Title: Homo sapiens TMEM178B – Transmembrane protein 178B [H3BS89]

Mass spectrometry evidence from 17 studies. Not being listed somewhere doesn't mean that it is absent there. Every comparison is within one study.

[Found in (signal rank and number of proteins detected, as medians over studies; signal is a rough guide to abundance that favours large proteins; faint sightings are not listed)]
- temporal cortex — rank 2700 of 5300 (1 study)
- iPSC-derived cortical neurons — rank 2600 of 4600 (1 study)
- cerebral cortex — rank 3500 of 6200 (2 studies, 3200 to 3800)
- CA1 region of hippocampus — rank 3300 of 5300 (1 study)
- cortical organoids — rank 3700 of 6100 (1 study)
- hippocampal graft (Homo sapiens with Mus musculus) — rank 5200 of 7600 (1 study)
- iPSC-derived dopaminergic neurons — rank 5600 of 8800 (1 study)

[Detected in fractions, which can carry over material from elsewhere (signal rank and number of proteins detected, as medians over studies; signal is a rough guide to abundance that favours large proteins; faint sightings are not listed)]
- neuroblastoma xenograft, plasma membrane — rank 840 of 4500 (1 study)

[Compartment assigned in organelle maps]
- plasma membrane — iNeurons

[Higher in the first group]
- cortical organoids (IDMA medium) vs undifferentiated iPSCs — 10-week cortical organoids differentiated from human induced pluripotent stem cells vs human induced pluripotent stem cells (UCLiOO017-A-1 line) — quantified only in IDMA organoid (n=3)
- cortical organoids (BrainPhys medium) vs undifferentiated iPSCs — 10-week cortical organoids differentiated from human induced pluripotent stem cells vs human induced pluripotent stem cells (UCLiOO017-A-1 line) — quantified only in BrainPhys organoid (n=3)
- 14 days of differentiation (PBS) vs undifferentiated — human neural stem cells differentiated in culture for 14 days vs human neural stem cells in culture — quantified only in PBS (n=3)
- day 15 of differentiation vs day 0, wild type — human LUHMES cells differentiated towards neurons in culture — quantified only in WT day 15 (n=3)

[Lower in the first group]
- HSV-1 (MOI 1, 5 days) vs mock infection — human iPSC-derived (KOLF2.1J) neurons differentiated for 21 days — 1.5-fold (n=3)
- semantic dementia vs non-demented controls — laser-microdissected grey matter of temporal cortex from human post-mortem brain — 1.6-fold (n=22)

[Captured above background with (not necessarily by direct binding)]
- anti-PD-L1 proximity biotinylation pull-down vs IgG1 isotype control — streptavidin pull-downs of surface proximity-biotinylated proteins from human BLM melanoma cells — 3.1-fold (n=3)
- mature ISG15 bait vs eDHFR bait, both with interferon-α for 24 h — anti-FLAG Virotrap particle pull-downs from human HEK293T cells — 2.1-fold (n=4)
- non-conjugatable ISG15 bait vs eDHFR bait, both with interferon-α for 24 h — anti-FLAG Virotrap particle pull-downs from human HEK293T cells — 2.1-fold (n=4)

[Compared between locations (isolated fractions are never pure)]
- density fraction 8 vs fraction 1 — extracellular vesicles isolated by density gradient from postmortem brain tissue of individuals with Alzheimer's disease — 2.3-fold lower (n=5)
- isolated cerebral vessels vs bulk cortical tissue — cortical brain tissue of healthy adult humans — 8.7-fold lower (n=4)